Proteome of natural outer membrane vesicles from Pseudomonas aeruginosa PAO1 [1-293 of 1175]

Gram-negative bacteria such as Pseudomonas aeruginosa shed outer membrane vesicles (OMV) into their surroundings. Here the vesicles were collected from the supernatant of strain PAO1 grown in Luria-Bertani broth and analysed by label-free proteomics. Natural OMV are being explored as vaccines, but their lipopolysaccharide, nucleic acids and other cargo make them strongly inflammatory.

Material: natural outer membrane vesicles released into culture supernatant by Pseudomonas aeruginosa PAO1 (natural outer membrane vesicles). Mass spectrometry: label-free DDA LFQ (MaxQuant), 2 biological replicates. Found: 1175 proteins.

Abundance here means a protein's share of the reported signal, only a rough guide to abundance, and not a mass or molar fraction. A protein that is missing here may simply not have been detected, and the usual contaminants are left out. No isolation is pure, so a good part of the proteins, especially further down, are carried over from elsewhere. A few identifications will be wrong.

groEL (Chaperonin GroEL): 140000 ppm; fliC (B-type flagellin): 110000 ppm; oprH (PhoP/Q and low Mg2+ inducible outer membrane protein H1): 88000 ppm; aceF (Dihydrolipoyllysine-residue acetyltransferase component of pyruvate dehydrogenase complex): 30000 ppm; oprF (Outer membrane porin F): 28000 ppm; rplB (Large ribosomal subunit protein uL2): 25000 ppm; oprI (Major outer membrane lipoprotein): 19000 ppm; lpdG (Dihydrolipoyl dehydrogenase): 18000 ppm; aceE (Pyruvate dehydrogenase E1 component): 17000 ppm.
rpoC (DNA-directed RNA polymerase subunit beta'): 15000 ppm; oprD (Porin D): 14000 ppm; PA0620 (Probable bacteriophage protein): 13000 ppm; PA0623 (Probable bacteriophage protein): 13000 ppm; arcB (Ornithine carbamoyltransferase, catabolic): 12000 ppm; rpoB (DNA-directed RNA polymerase subunit beta): 12000 ppm; PA2760 (Probable outer membrane protein): 11000 ppm; oprE (Anaerobically-induced outer membrane porin OprE): 8600 ppm; lptD (LPS-assembly protein LptD): 8600 ppm.
mgtA (Magnesium-transporting ATPase, P-type 1): 8600 ppm; PA0622 (Probable bacteriophage protein): 8500 ppm; tufA (Elongation factor Tu): 8500 ppm; rplU (Large ribosomal subunit protein bL21): 8000 ppm; pagL (Lipid A deacylase PagL): 8000 ppm; PA0070 (Glycine zipper domain-containing protein): 7700 ppm; rplT (Large ribosomal subunit protein bL20): 7100 ppm; sthA (Soluble pyridine nucleotide transhydrogenase): 7000 ppm; sucB (Dihydrolipoyllysine-residue succinyltransferase component of 2-oxoglutarate dehydrogenase complex): 6900 ppm.
oprG (Outer membrane protein OprG): 6300 ppm; atpA (ATP synthase subunit alpha): 6100 ppm; opdT (Tyrosine porin OpdT): 5900 ppm; pal (Peptidoglycan-associated lipoprotein): 5200 ppm; PA2462 (Filamentous haemagglutinin FhaB/tRNA nuclease CdiA-like TPS domain-containing protein): 4700 ppm; ribH (6,7-dimethyl-8-ribityllumazine synthase): 4600 ppm; PA0625 (Phage tail tape measure protein): 4400 ppm; PA1053 (Glycine zipper 2TM domain-containing protein): 4400 ppm; rplE (Large ribosomal subunit protein uL5): 4300 ppm.
atpD (ATP synthase subunit beta): 4300 ppm; rpsM (Small ribosomal subunit protein uS13): 4200 ppm; PA1436 (Probable Resistance-Nodulation-Cell Division (RND) efflux transporter): 4000 ppm; PA0158 (Probable Resistance-Nodulation-Cell Division (RND) efflux transporter): 3900 ppm; sucA (2-oxoglutarate dehydrogenase E1 component): 3900 ppm; rpsG (Small ribosomal subunit protein uS7): 3600 ppm; opr86 (Outer membrane protein assembly factor BamA): 3600 ppm; PA0618 (Probable bacteriophage protein): 3600 ppm; ilvC (Ketol-acid reductoisomerase (NADP(+))): 3500 ppm.
pcoB (Copper resistance protein B): 3400 ppm; rpsD (Small ribosomal subunit protein uS4): 3300 ppm; PA2453 (Lipoprotein YgdI/YgdR-like SH3-like domain-containing protein): 3200 ppm; pnp (Polyribonucleotide nucleotidyltransferase): 3200 ppm; pepA (Cytosol aminopeptidase): 3200 ppm; oprC (Copper transport outer membrane porin OprC): 3100 ppm; rpoA (DNA-directed RNA polymerase subunit alpha): 3100 ppm; PA4675 (Ferric aerobactin receptor): 3000 ppm; guaB (Inosine-5'-monophosphate dehydrogenase): 2900 ppm.
pilA (Type IV major pilin protein PilA): 2900 ppm; glnA (Glutamine synthetase): 2900 ppm; rpsA (Small ribosomal subunit protein bS1): 2900 ppm; rpsC (Small ribosomal subunit protein uS3): 2800 ppm; phaF (Polyhydroxyalkanoate synthesis protein PhaF): 2700 ppm; tolB (Tol-Pal system protein TolB): 2700 ppm; PA0626 (Phage tail protein): 2700 ppm; rplA (Large ribosomal subunit protein uL1): 2600 ppm; bfrB (Bacterioferritin BfrB): 2600 ppm.
rplP (Large ribosomal subunit protein uL16): 2400 ppm; ftnA (Bacterial ferritin): 2300 ppm; PA4489 (Alpha-2-macroglobulin homolog): 2200 ppm; mexA (Multidrug resistance protein MexA): 2200 ppm; rpsI (Small ribosomal subunit protein uS9): 2200 ppm; phoA (Alkaline phosphatase H): 2100 ppm; rplQ (Large ribosomal subunit protein bL17): 2100 ppm; sdhA (Succinate dehydrogenase flavoprotein subunit): 2100 ppm; arcA (Arginine deiminase): 2100 ppm.
PA0628 (Phage late control D family protein): 2100 ppm; atpF (ATP synthase subunit b): 2100 ppm; rplC (Large ribosomal subunit protein uL3): 2000 ppm; PA3822 (Sec translocon accessory complex subunit YajC): 2000 ppm; PA0833 (OmpA-like domain-containing protein): 1900 ppm; rne (Ribonuclease E): 1900 ppm; rpsK (Small ribosomal subunit protein uS11): 1900 ppm; rplI (Large ribosomal subunit protein bL9): 1900 ppm; PA4423 (Penicillin-binding protein activator): 1800 ppm.
PA0633 (Phage tail protein): 1800 ppm; piuA (Probable TonB-dependent siderophore receptor PiuA): 1800 ppm; PA0165 (Nucleoside-binding outer membrane protein): 1700 ppm; bamD (Outer membrane protein assembly factor BamD): 1700 ppm; lptE (LPS-assembly lipoprotein LptE): 1700 ppm; lptF (Lipotoxon F, LptF): 1700 ppm; PA0617 (Probable bacteriophage protein): 1700 ppm; fecA (Fe(III) dicitrate transport protein FecA): 1700 ppm; PA4639 (Lipoprotein): 1600 ppm.
icmP (Insulin-cleaving metalloproteinase outer membrane protein): 1600 ppm; PA1011 (Outer membrane protein assembly factor BamC): 1600 ppm; rplR (Large ribosomal subunit protein uL18): 1600 ppm; PA3262 (Peptidyl-prolyl cis-trans isomerase): 1600 ppm; mexB (Multidrug resistance protein MexB): 1600 ppm; PA0643 (Uncharacterized protein): 1500 ppm; PA0277 (Peptidase M48 domain-containing protein): 1500 ppm; estA (Esterase EstA): 1500 ppm; flgE (Flagellar hook protein FlgE): 1500 ppm.
bamB (Outer membrane protein assembly factor BamB): 1400 ppm; katA (Catalase A): 1400 ppm; PA3623 (Lipoprotein NlpD/LppB homolog): 1400 ppm; hupB (DNA-binding protein HU-beta): 1400 ppm; fliD (B-type flagellar hook-associated protein 2): 1300 ppm; oprB (Porin B): 1300 ppm; rplO (Large ribosomal subunit protein uL15): 1300 ppm; PA3729 (Flotillin family protein): 1300 ppm; PA0619 (Probable bacteriophage protein): 1200 ppm.
rpsB (Small ribosomal subunit protein uS2): 1200 ppm; ampDh3 (N-acetylmuramoyl-L-alanine amidase): 1200 ppm; opdC (Histidine porin OpdC): 1200 ppm; pcoA (Copper resistance protein A): 1200 ppm; rpsL (Small ribosomal subunit protein uS12): 1100 ppm; dnaK (Chaperone protein DnaK): 1100 ppm; PA2463 (POTRA domain-containing protein): 1100 ppm; rplD (Large ribosomal subunit protein uL4): 1100 ppm; PA4974 (Probable outer membrane protein): 1100 ppm.
fusA (Elongation factor G 1): 1000 ppm; secD (Protein translocase subunit SecD): 1000 ppm; PA4431 (Ubiquinol-cytochrome c reductase iron-sulfur subunit): 1000 ppm; rpsJ (Small ribosomal subunit protein uS10): 990 ppm; rpmB (Large ribosomal subunit protein bL28): 980 ppm; cpoB (Cell division coordinator CpoB): 980 ppm; PA4429 (Probable cytochrome c1): 960 ppm; ccoP1 (Cbb3-type cytochrome c oxidase subunit): 950 ppm; PA4441 (Z-ring associated protein G): 950 ppm.
PA3716 (WG repeat-containing protein): 950 ppm; rplS (Large ribosomal subunit protein bL19): 920 ppm; rpsN (Small ribosomal subunit protein uS14): 900 ppm; PA4426 (BON domain-containing protein): 890 ppm; rnr (Ribonuclease R): 880 ppm; opgG (Glucans biosynthesis protein G): 880 ppm; rpsE (Small ribosomal subunit protein uS5): 860 ppm; rplN (Large ribosomal subunit protein uL14): 850 ppm; rplV (Large ribosomal subunit protein uL22): 850 ppm.
dacC (serine-type D-Ala-D-Ala carboxypeptidase): 820 ppm; gltA (Citrate synthase): 800 ppm; ccoO1 (Cytochrome c oxidase, cbb3-type, CcoO subunit): 790 ppm; PA2695 (DUF1615 domain-containing protein): 770 ppm; rpsU (Small ribosomal subunit protein bS21): 750 ppm; PA5146 (AsmA domain-containing protein): 750 ppm; ahcY (Adenosylhomocysteinase): 730 ppm; secG (Protein-export membrane protein SecG): 730 ppm; PA0962 (Probable dna-binding stress protein): 730 ppm.
hfq (RNA-binding protein Hfq): 710 ppm; gcd (Glucose dehydrogenase): 700 ppm; hflK (Protein HflK): 690 ppm; sdhB (Succinate dehydrogenase iron-sulfur subunit): 690 ppm; ppiD (Periplasmic chaperone PpiD): 680 ppm; rplF (Large ribosomal subunit protein uL6): 670 ppm; pys2 (Pyocin-S2): 660 ppm; fimV (Motility hub protein FimV): 660 ppm; PA1288 (Probable outer membrane protein): 630 ppm.
PA5134 (Probable carboxyl-terminal protease): 600 ppm; PA4824 (Uncharacterized protein): 600 ppm; mqo1 (Probable malate:quinone oxidoreductase 1): 600 ppm; PA1271 (Probable tonB-dependent receptor): 600 ppm; PA3641 (Probable amino acid permease): 590 ppm; yidC (Membrane protein insertase YidC): 590 ppm; PA4390 (Peptide chain release factor RF-3): 590 ppm; PA3038 (Probable porin): 590 ppm; PA1791 (Band 7 domain-containing protein): 580 ppm.
PA0630 (Uncharacterized protein): 580 ppm; PA3001 (Glyceraldehyde-3-phosphate dehydrogenase): 580 ppm; gbt (Glycine betaine transmethylase): 570 ppm; hflC (Protein HflC): 570 ppm; PA4491 (DUF2138 domain-containing protein): 570 ppm; PA4058 (Lipoprotein): 550 ppm; algP (Transcriptional regulatory protein AlgP): 550 ppm; PA4454 (Mce/MlaD domain-containing protein): 550 ppm; surA (Chaperone SurA): 540 ppm.
PA0045 (Curli production assembly/transport component CsgG): 540 ppm; PA3031 (Lipoprotein YgdI/YgdR-like SH3-like domain-containing protein): 530 ppm; PA4317 (Transmembrane protein): 510 ppm; PA3674 (Lipoprotein): 500 ppm; rhlE (ATP-dependent RNA helicase RhlE): 480 ppm; rlpA (Endolytic peptidoglycan transglycosylase RlpA): 480 ppm; pyrC' (Dihydroorotase-like protein): 480 ppm; rpsF (Small ribosomal subunit protein bS6): 470 ppm; pilF (Type IV pilus assembly protein PilF): 470 ppm.
rplK (Large ribosomal subunit protein uL11): 470 ppm; PA4632 (Peptidase M48 domain-containing protein): 470 ppm; fabF1 (3-oxoacyl-[acyl-carrier-protein] synthase 2): 460 ppm; acnB (Aconitate hydratase B): 460 ppm; pctB (Methyl-accepting chemotaxis protein PctB): 460 ppm; atpG (ATP synthase gamma chain): 460 ppm; pslE (PslE): 450 ppm; PA0946 (DUF2066 domain-containing protein): 450 ppm; hemB (Delta-aminolevulinic acid dehydratase): 450 ppm.
nrdA (Ribonucleoside-diphosphate reductase): 440 ppm; PA1969 (Peptidase inhibitor I78 family protein): 440 ppm; pilQ (Fimbrial assembly protein PilQ): 430 ppm; rplM (Large ribosomal subunit protein uL13): 430 ppm; amiB (N-acetylmuramoyl-L-alanine amidase AmiC): 430 ppm; PA4972 (DUF3298 domain-containing protein): 420 ppm; PA4689 (Mce/MlaD domain-containing protein): 420 ppm; PA0041 (Probable hemagglutinin): 420 ppm; sdhC (Succinate dehydrogenase cytochrome b556 subunit): 420 ppm.
rplJ (Large ribosomal subunit protein uL10): 410 ppm; PA5232 (Multidrug resistance protein MdtA-like alpha-helical hairpin domain-containing protein): 410 ppm; PA1343 (Sn-glycerol-3-phosphate transporter): 400 ppm; PA5178 (Potassium binding protein Kbp): 390 ppm; purF (Amidophosphoribosyltransferase): 390 ppm; opdP (Glycine-glutamate dipeptide porin OpdP): 390 ppm; rpsT (Small ribosomal subunit protein bS20): 390 ppm; PA4963 (ABC-type transport auxiliary lipoprotein component domain-containing protein): 390 ppm; apeB (Probable M18 family aminopeptidase 2): 390 ppm.
flgK (Flagellar hook-associated protein 1): 390 ppm; PA3268 (Probable TonB-dependent receptor): 390 ppm; tolQ (Tol-Pal system protein TolQ): 390 ppm; PA4360 (Chromosome segregation ATPase): 380 ppm; PA2953 (Electron transfer flavoprotein-ubiquinone oxidoreductase): 380 ppm; rpoD (RNA polymerase sigma factor RpoD): 370 ppm; PA3021 (Lysozyme inhibitor LprI-like N-terminal domain-containing protein): 370 ppm; tatA (Sec-independent protein translocase protein TatA): 360 ppm; prs (Ribose-phosphate pyrophosphokinase): 360 ppm.
nqrA (Na(+)-translocating NADH-quinone reductase subunit A): 360 ppm; flgG (Flagellar basal-body rod protein FlgG): 350 ppm; PA4625 (Filamentous haemagglutinin FhaB/tRNA nuclease CdiA-like TPS domain-containing protein): 350 ppm; arnB (UDP-4-amino-4-deoxy-L-arabinose--oxoglutarate aminotransferase): 340 ppm; wbpA (UDP-N-acetyl-D-glucosamine 6-dehydrogenase): 340 ppm; rpsQ (Small ribosomal subunit protein uS17): 330 ppm; rpsR (Small ribosomal subunit protein bS18): 330 ppm; pyrB (Aspartate carbamoyltransferase catalytic subunit): 330 ppm; pslB (Alginate biosynthesis protein AlgA): 330 ppm.
PA3731 (PspA/IM30 family protein): 330 ppm; PA3801 (Ancillary SecYEG translocon subunit): 330 ppm; PA3309 (UspA domain-containing protein): 320 ppm; rplY (Large ribosomal subunit protein bL25): 320 ppm; PA4842 (DUF2333 family protein): 320 ppm; rplW (Large ribosomal subunit protein uL23): 320 ppm; hisB (Imidazoleglycerol-phosphate dehydratase): 320 ppm; lepB (Signal peptidase I): 320 ppm; arnC (Undecaprenyl-phosphate 4-deoxy-4-formamido-L-arabinose transferase): 310 ppm.
PA5258 (Heme biosynthesis operon protein HemX): 310 ppm; tssM1 (Type VI secretion system component TssM1): 310 ppm; liuB (Methylcrotonyl-CoA carboxylase, beta-subunit): 310 ppm; rluB (Ribosomal large subunit pseudouridine synthase B): 310 ppm; sucC (Succinate--CoA ligase [ADP-forming] subunit beta): 300 ppm; rpsH (Small ribosomal subunit protein uS8): 300 ppm; hemL (Glutamate-1-semialdehyde 2,1-aminomutase): 300 ppm; pilJ (Protein PilJ): 300 ppm; ccoP2 (Cbb3-type cytochrome c oxidase subunit): 300 ppm.
fpvA (Ferripyoverdine receptor): 300 ppm; oprM (Outer membrane protein OprM): 300 ppm; PA3040 (DUF883 domain-containing protein): 300 ppm; PA4924 (LysM domain-containing protein): 290 ppm; PA0423 (UPF0312 protein PA0423): 290 ppm; PA3611 (Secreted protein): 280 ppm; PA3690 (P-type Zn(2+) transporter): 280 ppm; ccoO2 (Cytochrome c oxidase, cbb3-type, CcoO subunit): 280 ppm; PA5257 (HemY N-terminal domain-containing protein): 270 ppm.
zipA (Cell division protein ZipA): 270 ppm; PA0421 (Tryptophan 2-monooxygenase): 270 ppm; PA4624 (POTRA domain-containing protein): 270 ppm; PA0126 (Lipoprotein): 270 ppm; secF (Protein translocase subunit SecF): 270 ppm; gdhB (NAD-specific glutamate dehydrogenase): 260 ppm; secY (Protein translocase subunit SecY): 260 ppm; PA0938 (Chain-length determining protein): 260 ppm; flgL (Flagellar hook-associated protein type 3 FlgL): 260 ppm.
aer (Methyl-accepting chemotaxis protein Aer): 260 ppm; PA1767 (Inactive transglutaminase fused to 7 transmembrane helices): 260 ppm; PA4753 (Probable RNA-binding protein PA4753): 260 ppm; PA3691 (DUF4398 domain-containing protein): 250 ppm; PA2900 (Probable outer membrane protein): 250 ppm; msbA (ATP-dependent lipid A-core flippase): 250 ppm; PA4735 (DUF748 domain-containing protein): 250 ppm; putA (Bifunctional protein PutA): 250 ppm; carB (Carbamoyl phosphate synthase large chain): 250 ppm.
lptH (Lipopolysaccharide export system protein LptH): 240 ppm; wbpE (UDP-2-acetamido-2-deoxy-3-oxo-D-glucuronate aminotransferase): 240 ppm; ccoN1 (cytochrome-c oxidase): 240 ppm; tssC1 (Type VI secretion system sheath protein TssC1): 240 ppm; PA0641 (Probable bacteriophage protein): 230 ppm; arnA (Bifunctional polymyxin resistance protein ArnA): 230 ppm; sucD (Succinate--CoA ligase [ADP-forming] subunit alpha): 230 ppm; mrcA (Penicillin-binding protein 1A): 230 ppm; PA0537 (LemA family protein): 220 ppm.
PA4667 (TPR repeat-containing protein PA4667): 220 ppm; osmE (Osmotically inducible lipoprotein OsmE): 220 ppm; PA5441 (Outer membrane assembly lipoprotein YfiO): 210 ppm; rpsP (Small ribosomal subunit protein bS16): 210 ppm; PA3483 (DUF4349 domain-containing protein): 210 ppm; recA (Protein RecA): 210 ppm; PA2581 (Lipoprotein): 210 ppm; PA0646 (Uncharacterized protein): 210 ppm; PA2901 (DUF4398 domain-containing protein): 210 ppm.
PA4455 (Intermembrane phospholipid transport system permease protein MlaE): 210 ppm; PA4022 (Probable aldehyde dehydrogenase): 210 ppm; PA0080 (Type VI secretion system lipoprotein TssJ): 210 ppm; dadA1 (D-amino acid dehydrogenase 1): 210 ppm; braC (Leucine-, isoleucine-, valine-, threonine-, and alanine-binding protein): 200 ppm.

Outer membrane proteins such as OprH, OprF, OprI and OprD rank high, but so do many cytoplasmic proteins: the chaperonin GroEL, pyruvate dehydrogenase subunits (AceE, AceF, LpdG), RNA polymerase subunits and ribosomal proteins. Flagellin and several phage-like proteins from the PA0618–PA0625 cluster are also prominent. Vesicles pelleted from culture supernatant typically co-isolate flagella, phage-like particles and material from lysed cells, so not every protein listed is necessarily carried in the vesicles themselves.